TFG (Protein TFG) in Homo sapiens [Q92734] (entries 1 to 264 of 1058)

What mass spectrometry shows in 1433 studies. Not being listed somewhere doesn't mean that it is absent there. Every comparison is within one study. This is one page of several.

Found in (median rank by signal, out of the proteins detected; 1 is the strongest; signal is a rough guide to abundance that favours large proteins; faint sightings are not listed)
- neural retina | rank 99 of 810 (1 study)
- tumor pericytes | rank 260 of 5600 (1 study)
- BLM cells | rank 310 of 7700 (1 study)
- jejunal enterocytes | rank 300 of 6200 (1 study)
- iPSC-derived neuronal cells | rank 370 of 7600 (1 study)
- differentiated neurons | rank 260 of 3200 (1 study)
- CaOV3 cells | rank 320 of 5000 (1 study)
- jejunal mucosa | rank 390 of 6400 (1 study)
- NIH:OVCAR-3 cells | rank 350 of 4900 (1 study)
- neuroepithelial stem cells | rank 300 of 3200 (1 study)
- Ewing sarcoma cells | rank 450 of 7300 (1 study)
- retinal pigment epithelium | rank 440 of 7100 (1 study)
- 1BR3-hTERT cells | rank 470 of 7400 (1 study)
- SK-MEL-147 cells | rank 490 of 8000 (1 study)
- frontal lobe | rank 300 of 3000 (1 study)
- colon goblet cells | rank 460 of 6800 (1 study)
- MNT-1 cells | rank 430 of 5800 (2 studies, 200 to 660)
- telencephalic organoids | rank 440 of 5900 (1 study)
- KURAMOCHI cells | rank 420 of 5100 (1 study)
- 143B cells | rank 390 of 4500 (1 study)
- HGEK-16 gingival keratinocytes (Homo sapiens with Aggregatibacter aphrophilus with Aggregatibacter actinomycetemcomitans) | rank 340 of 3300 (1 study)
- LX-2 cells | rank 500 of 7300 (2 studies, 310 to 690)
- SGBS preadipocytes | rank 310 of 2600 (1 study)
- HGEK-16 gingival keratinocytes (Homo sapiens with Aggregatibacter aphrophilus) | rank 350 of 3300 (1 study)
- SNU-387 cells | rank 490 of 6300 (2 studies, 330 to 650)
- cultured breast cell line | rank 540 of 6900 (1 study)
- HEK293 Flp-In cells | rank 640 of 8400 (1 study)
- choroid plexus organoids | rank 560 of 6300 (1 study)
- urothelial cells | rank 610 of 7500 (1 study)
- HGEK-16 gingival keratinocytes | rank 390 of 3100 (1 study)
- urothelial cells (Homo sapiens with BK polyomavirus) | rank 620 of 7500 (1 study)
- Flp-In 293 cells | rank 630 of 7700 (1 study)
- Merkel cell carcinoma xenograft tumor (Homo sapiens with Mus musculus) | rank 750 of 11000 (1 study)
- exocrine pancreas | rank 560 of 5800 (2 studies, 480 to 640)
- pericytes (Homo sapiens with Severe acute respiratory syndrome coronavirus 2) | rank 590 of 6500 (1 study)
- LGG275 astrocytoma cells | rank 540 of 5300 (1 study)
- bronchial epithelial cells (Homo sapiens with Severe acute respiratory syndrome coronavirus 2) | rank 550 of 5400 (1 study)
- 2-cell embryo | rank 590 of 6100 (1 study)
- HGEK-16 gingival keratinocytes (Homo sapiens with Aggregatibacter actinomycetemcomitans) | rank 440 of 3300 (1 study)
- stem cell-derived islets | rank 530 of 4700 (1 study)
- neural progenitor cells | rank 620 of 6500 (4 studies, 470 to 870)
- bronchial epithelial cells (Homo sapiens with Severe acute respiratory syndrome-related coronavirus) | rank 570 of 5400 (1 study)
- lentoid bodies | rank 720 of 8700 (1 study)
- pancreatic β-like cell spheroids | rank 380 of 2400 (1 study)
- IGROV1 cells | rank 560 of 5200 (1 study)
- intestine | rank 360 of 2200 (1 study)
- SW1463 cells | rank 720 of 8600 (1 study)
- MDA-MB-436 cells | rank 320 of 1600 (1 study)
- NCI-H1975 cells | rank 590 of 5500 (2 studies, 340 to 840)
- A431/CCKBR cells | rank 480 of 3500 (1 study)
- A431 cells | rank 630 of 6200 (4 studies, 210 to 1800)
- pericytes (Homo sapiens with Human immunodeficiency virus 1 with Severe acute respiratory syndrome coronavirus 2) | rank 660 of 6500 (1 study)
- NCI-H2030 cells | rank 620 of 5600 (2 studies, 540 to 690)
- OVCAR-3 cells | rank 710 of 7300 (3 studies, 260 to 2600)
- bone marrow mesenchymal stromal cells | rank 580 of 4800 (2 studies, 380 to 770)
- Panc-1 cells | rank 620 of 5600 (8 studies, middle half 560 to 730)
- trophoblast stem cells | rank 600 of 5200 (2 studies, 550 to 660)
- BT-20 cells | rank 650 of 6000 (2 studies, 280 to 1000)
- NCH82 cells | rank 430 of 2600 (1 study)
- HMEC-1 cells | rank 500 of 3300 (1 study)
- 1321N1 cells | rank 900 of 11000 (1 study)
- cytotrophoblast progenitor cells | rank 470 of 2900 (1 study)
- HCT-15 cells | rank 680 of 5900 (2 studies, 310 to 1000)
- intestinal organoid monolayers (Homo sapiens with microbial community) | rank 700 of 6300 (1 study)
- SEM cells | rank 800 of 8100 (1 study)
- H4 neuroglioma cells | rank 520 of 3500 (1 study)
- intrahepatic cholangiocarcinoma cell lines | rank 460 of 2700 (1 study)
- patient-derived glioblastoma cells | rank 570 of 4100 (1 study)
- renal proximal tubular epithelial cells | rank 770 of 7500 (1 study)
- lymphoma cell lines | rank 860 of 9100 (1 study)
- rectal cancer | rank 570 of 4000 (1 study)
- double-positive cells | rank 690 of 5800 (1 study)
- aortic valve | rank 560 of 3800 (1 study)
- trophectoderm stem cells | rank 500 of 3000 (1 study)
- 293T cells (Homo sapiens with Severe acute respiratory syndrome coronavirus 2) | rank 800 of 7600 (1 study)
- ovarian tumor | rank 790 of 7300 (3 studies, 730 to 1400)
- Huh-7 Lunet cells | rank 480 of 2700 (1 study)
- iPSC-derived midbrain dopaminergic neurons | rank 760 of 6800 (2 studies, 450 to 1100)
- DU145 cells | rank 730 of 6200 (2 studies, 620 to 840)
- maternal-fetal contact region | rank 320 of 1200 (1 study)
- Panc 10.05 cells | rank 690 of 5500 (1 study)
- spleen | rank 530 of 3200 (1 study)
- H441 cells | rank 810 of 7600 (3 studies, 570 to 950)
- LPS141 cells | rank 760 of 6600 (1 study)
- ES-2 cells | rank 660 of 4800 (1 study)
- stratum corneum | rank 570 of 3500 (1 study)
- Huh7 cells | rank 770 of 6500 (14 studies, middle half 580 to 1000)
- LM3 cells | rank 700 of 5300 (1 study)
- SW1990 cells | rank 810 of 7000 (1 study)
- articular chondrocytes | rank 820 of 7200 (1 study)
- luminal progenitor cells | rank 740 of 5800 (1 study)
- renal proximal tubular epithelial cells (Homo sapiens with BK polyomavirus) | rank 840 of 7500 (1 study)
- OMM2.5 cells | rank 560 of 3400 (1 study)
- HFFF-TERT fibroblasts (Homo sapiens with human cytomegalovirus) | rank 740 of 5800 (1 study)
- myoblasts (Homo sapiens with Zika virus) | rank 560 of 3300 (1 study)
- OVSAHO cells | rank 690 of 5000 (1 study)
- HK-2 cells (Homo sapiens with Severe acute respiratory syndrome coronavirus 2) | rank 650 of 4300 (1 study)
- KBM-7 cells | rank 860 of 7500 (1 study)
- transplanted colon organoids | rank 680 of 4700 (1 study)
- HCA2 fibroblasts | rank 440 of 2000 (1 study)
- Huh7 xenograft tumor (Homo sapiens with Mus musculus) | rank 660 of 4400 (1 study)
- IMR-90 cells | rank 860 of 7500 (1 study)
- ventricular zone | rank 500 of 2600 (1 study)
- EBC-1 cells | rank 710 of 5000 (2 studies, 620 to 790)
- HBEC3-KT cells | rank 680 of 4600 (1 study)
- LS180 cells | rank 1000 of 11000 (1 study)
- HFFF-TERT fibroblasts (Homo sapiens with Human betaherpesvirus 5) | rank 850 of 7000 (2 studies, 580 to 1100)
- gastric tumor tissue | rank 390 of 1500 (1 study)
- T-ALL cells | rank 880 of 7500 (1 study)
- NCI-H838 cells | rank 570 of 3100 (1 study)
- HepAD38 cells | rank 670 of 4400 (1 study)
- kidney organoids | rank 630 of 3800 (2 studies, 580 to 680)
- testicular peritubular cells | rank 510 of 2600 (2 studies, 430 to 600)
- BJ-5ta cells | rank 820 of 6400 (1 study)
- head and neck squamous cell carcinoma tumor | rank 990 of 9200 (1 study)
- PC-3 cells | rank 790 of 5800 (10 studies, middle half 520 to 950)
- skin-derived mast cells | rank 660 of 4100 (1 study)
- HAP1 cells | rank 870 of 7000 (12 studies, middle half 690 to 1700)
- pericytes | rank 840 of 6500 (1 study)
- cervical squamous cell carcinoma cells | rank 830 of 6300 (1 study)
- A2780 cells | rank 900 of 7300 (3 studies, 750 to 1400)
- KM12C cells | rank 870 of 6800 (1 study)
- neurons | rank 800 of 5800 (1 study)
- colon cancer cells | rank 830 of 6100 (1 study)
- A673 cells | rank 820 of 5900 (2 studies, 510 to 1100)
- trophectoderm-like cells | rank 990 of 8600 (1 study)
- EA.hy926 cells | rank 950 of 7900 (2 studies, 530 to 1400)
- dental pulp stem cells | rank 710 of 4400 (1 study)
- meningioma | rank 390 of 1300 (2 studies, 250 to 530)
- testis | rank 810 of 5700 (1 study)
- NCI-H23 cells | rank 790 of 5400 (2 studies, 630 to 950)
- pancreatic islets | rank 740 of 4700 (3 studies, 630 to 1400)
- tonsil | rank 760 of 5000 (1 study)
- iPSC-derived midbrain progenitor cells | rank 880 of 6700 (1 study)
- Huh7 cells (Homo sapiens with Severe acute respiratory syndrome coronavirus 2) | rank 830 of 5900 (2 studies, 790 to 860)
- cartilage chondrocytes | rank 600 of 3100 (1 study)
- pancreatic neuroendocrine neoplasm | rank 900 of 7000 (1 study)
- dorsolateral prefrontal cortex | rank 580 of 2800 (1 study)
- nasal epithelium ALI culture (Homo sapiens with Severe acute respiratory syndrome coronavirus 2) | rank 710 of 4300 (1 study)
- MRC-5 cells | rank 640 of 3500 (3 studies, 600 to 840)
- brainstem | rank 690 of 4000 (1 study)
- NT2 cells | rank 860 of 6100 (2 studies, 380 to 1300)
- HEL cells | rank 810 of 5500 (1 study)
- synovial fibroblasts | rank 700 of 4100 (2 studies, 500 to 910)
- endometrium | rank 690 of 4000 (1 study)
- pancreatic stellate cells | rank 570 of 2600 (2 studies, 430 to 700)
- mammary xenograft tumor (Homo sapiens with Mus musculus) | rank 1000 of 8100 (1 study)
- HCC1937 cells | rank 700 of 4100 (1 study)
- nasal epithelium ALI culture | rank 730 of 4300 (1 study)
- endometrial organoids | rank 360 of 1100 (1 study)
- GP2d cells | rank 870 of 6200 (1 study)
- A549 cells | rank 870 of 6200 (31 studies, middle half 640 to 1200)
- neural stem cells | rank 1000 of 8400 (2 studies, 560 to 1500)
- AC16 cells | rank 900 of 6500 (2 studies, 770 to 1000)
- LNCaP AI cells | rank 920 of 6700 (1 study)
- endothelial colony forming cells | rank 1000 of 8300 (1 study)
- LNCaP cells | rank 790 of 5000 (8 studies, middle half 680 to 960)
- dermal fibroblasts | rank 820 of 5300 (10 studies, middle half 570 to 1100)
- mammary epithelial and breast cancer cell lines | rank 740 of 4300 (1 study)
- H226 cells | rank 640 of 3100 (1 study)
- embryo | rank 390 of 1200 (1 study)
- lung tumor | rank 780 of 4700 (5 studies, 660 to 1100)
- epidermis of skin equivalent | rank 690 of 3700 (1 study)
- pancreatic tumor epithelium | rank 640 of 3200 (1 study)
- pancreatic tumor | rank 820 of 5100 (4 studies, 500 to 990)
- MRC-5 cells (Homo sapiens with Simian adenovirus Y25 with Severe acute respiratory syndrome coronavirus 2) | rank 880 of 5900 (1 study)
- Kasumi-1 cells | rank 770 of 4500 (3 studies, 580 to 2100)
- subcutaneous adipose tissue | rank 720 of 3900 (3 studies, 470 to 1500)
- Hep3B2.1-7 cells | rank 940 of 6600 (1 study)
- HFFF-TERT fibroblasts | rank 960 of 6900 (2 studies, 940 to 980)
- hepatocyte spheroids | rank 650 of 3200 (3 studies, 620 to 1400)
- esophageal epithelium | rank 580 of 2500 (1 study)
- hepatic stellate cells | rank 930 of 6400 (1 study)
- myocardium | rank 900 of 6000 (1 study)
- BeWo b30 cells | rank 740 of 4000 (1 study)
- iPSC-derived dopaminergic neurons | rank 1100 of 8800 (1 study)
- bone marrow stromal stem cells | rank 710 of 3700 (1 study)
- dentate gyrus | rank 820 of 4900 (1 study)
- liver sinusoidal endothelial cells | rank 970 of 6800 (1 study)
- HT-29 cells | rank 990 of 7100 (6 studies, 660 to 1900)
- Calu-3 cells | rank 1000 of 7400 (2 studies, 490 to 1500)
- kidney tubular epithelial cells | rank 1100 of 9200 (1 study)
- 293T cells | rank 860 of 5400 (2 studies, 820 to 900)
- SCC13 cells | rank 780 of 4400 (1 study)
- A375 cells | rank 890 of 5600 (16 studies, middle half 760 to 1000)
- bone marrow stromal cells | rank 630 of 2800 (2 studies, 470 to 800)
- meibomian gland carcinoma cells | rank 740 of 3800 (1 study)
- pancreas | rank 720 of 3600 (6 studies, 250 to 1200)
- HFFF-TERT fibroblasts (Homo sapiens with Vaccinia virus) | rank 1000 of 6900 (2 studies, 990 to 1000)
- A549 cells (Homo sapiens with Simian adenovirus Y25 with Severe acute respiratory syndrome coronavirus 2) | rank 960 of 6400 (1 study)
- liver metastasis | rank 1000 of 7000 (1 study)
- brain organoids (Homo sapiens with Oropouche virus) | rank 870 of 5200 (1 study)
- naive pluripotent stem cells | rank 790 of 4300 (1 study)
- Caco-2 cells | rank 840 of 4900 (6 studies, 660 to 1300)
- A375R cells | rank 910 of 5600 (1 study)
- melanoma | rank 1000 of 7300 (3 studies, 480 to 1100)
- keratinocytes | rank 770 of 4100 (6 studies, 590 to 1600)
- Huh7 cells (Homo sapiens with Poliovirus) | rank 510 of 1800 (1 study)
- cerebral cortex | rank 900 of 5500 (5 studies, 750 to 1900)
- U-87 MG cells | rank 870 of 5200 (4 studies, 460 to 1500)
- ERα-CALUX cells | rank 840 of 4700 (1 study)
- bone marrow plasma cells | rank 860 of 4900 (2 studies, 640 to 1100)
- SK-MEL-2 cells | rank 990 of 6600 (1 study)
- temporal cortex | rank 850 of 4800 (2 studies)
- melanoma tumor | rank 640 of 2700 (1 study)
- astrocytes | rank 770 of 4000 (3 studies, 550 to 1300)
- T-REx-293 cells | rank 1000 of 7100 (2 studies, 960 to 1100)
- MDA-MB-415 cells | rank 780 of 4000 (1 study)
- cholangiocytes | rank 1100 of 7500 (1 study)
- U251 cells | rank 910 of 5400 (3 studies, 750 to 1300)
- RMG-1 cells | rank 620 of 2500 (1 study)
- PNT1A cells | rank 900 of 5300 (1 study)
- SKOV3-IP1 cells | rank 980 of 6300 (1 study)
- MEL202 R625G-DEG cells | rank 1100 of 7900 (1 study)
- A549-hACE2 cells | rank 1000 of 6700 (1 study)
- KGN cells | rank 800 of 4100 (3 studies, 660 to 870)
- PANC-1 and stellate cell co-culture | rank 590 of 2200 (1 study)
- skin organoid epidermis | rank 1100 of 7100 (1 study)
- N/TERT keratinocytes | rank 860 of 4700 (1 study)
- WI-38 cells | rank 630 of 2500 (1 study)
- A-498 cells | rank 930 of 5300 (2 studies, 660 to 1200)
- vertebra | rank 960 of 5700 (1 study)
- A549-hACE2 cells (Homo sapiens with Severe acute respiratory syndrome coronavirus 2) | rank 1000 of 6700 (1 study)
- T24 cells | rank 840 of 4400 (4 studies, 170 to 1500)
- prostate cancer cells | rank 1100 of 7100 (3 studies, 640 to 1900)
- cardiac endothelial cells | rank 1200 of 8400 (1 study)
- HFF-1 cells (Homo sapiens with Monkeypox virus) | rank 700 of 3000 (1 study)
- liver endothelial cells | rank 1200 of 8400 (1 study)
- DAOY cells | rank 990 of 5900 (2 studies, 890 to 1100)
- HCT116 cells | rank 920 of 5100 (34 studies, middle half 820 to 1000)
- primary hepatocytes | rank 900 of 4900 (3 studies, 790 to 900)
- SNU-423 cells | rank 1000 of 6600 (1 study)
- 22Rv1 cells | rank 920 of 5100 (9 studies, middle half 610 to 1100)
- blood outgrowth endothelial cells | rank 1200 of 8300 (1 study)
- OE19 cells | rank 740 of 3200 (1 study)
- cultured adipocytes | rank 1000 of 6000 (1 study)
- pancreatic cancer cell lines | rank 770 of 3500 (1 study)
- NUGC cells | rank 620 of 2200 (1 study)
- skin fibroblasts | rank 830 of 4100 (9 studies, middle half 620 to 1000)
- MDA-MB-468 cells | rank 970 of 5600 (5 studies, 640 to 2700)
- jejunal enteroids | rank 1100 of 6700 (1 study)
- KM12SM cells | rank 1100 of 6700 (1 study)
- neuroblastoma cells | rank 520 of 1600 (3 studies, 63 to 730)
- pancreatic ductal adenocarcinoma cells | rank 500 of 1400 (1 study)
- SCC61 cells | rank 750 of 3300 (1 study)
- iPSC-derived neurons | rank 1100 of 6800 (6 studies, 970 to 5000)
- fibroblasts | rank 990 of 5700 (6 studies, 480 to 1900)
- skin tumor | rank 1100 of 6500 (1 study)
- SQ20B cells | rank 750 of 3200 (1 study)
- prostate cancer organoids | rank 1100 of 7100 (1 study)
- Calu-3 cells (Homo sapiens with Severe acute respiratory syndrome coronavirus 2) | rank 1100 of 7400 (4 studies, 570 to 1200)
- PL45 cells | rank 660 of 2500 (1 study)
- H1688 cells | rank 620 of 2200 (1 study)
- myoblasts | rank 690 of 2700 (2 studies, 580 to 810)
- iPSC-derived astrocytes (Homo sapiens with JC polyomavirus) | rank 1200 of 7600 (1 study)
- skin mast cells | rank 730 of 2900 (1 study)
- liver | rank 920 of 4700 (20 studies, middle half 680 to 1100)
- VCaP cells | rank 1100 of 6300 (2 studies, 900 to 1200)
- glioblastoma | rank 790 of 3400 (8 studies, middle half 690 to 1200)
- MCF7 and T47D cells | rank 1200 of 7400 (1 study)
- substantia nigra | rank 950 of 4800 (3 studies, 770 to 1100)
- thyroid gland | rank 860 of 4000 (3 studies, 340 to 1000)
- HFFF2 cells | rank 1100 of 6700 (1 study)
- fibroblasts (Homo sapiens with human cytomegalovirus) | rank 1100 of 6600 (1 study)